Title: Gallus gallus TMEM106B (Uncharacterized protein)

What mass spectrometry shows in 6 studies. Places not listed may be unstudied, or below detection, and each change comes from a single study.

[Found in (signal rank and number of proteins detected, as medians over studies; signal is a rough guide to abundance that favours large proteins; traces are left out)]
  brain  #2800 of 6300 (1 study)
  DT40 cells  #2900 of 6100 (1 study)
  bursa of Fabricius (Gallus gallus with Reticuloendotheliosis virus)  #2900 of 5600 (1 study)
  liver  #3600 of 5300 (1 study)

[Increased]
  day 15 vs day 1 of chondrogenic culture — chondrogenic micromass cultures from chicken embryonic limb bud chondroprogenitor cells — 7.4x (n=3)
  day 6 vs day 1 of chondrogenic culture — chondrogenic micromass cultures from chicken embryonic limb bud chondroprogenitor cells — 12x (n=3)

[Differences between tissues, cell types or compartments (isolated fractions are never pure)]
  migrasomes (collagen) vs cell body — Gallus gallus embryo cells — 1.9x higher (n=3)
  migrasomes (trypsin) vs cell body — Gallus gallus embryo cells — 1.8x higher (n=2)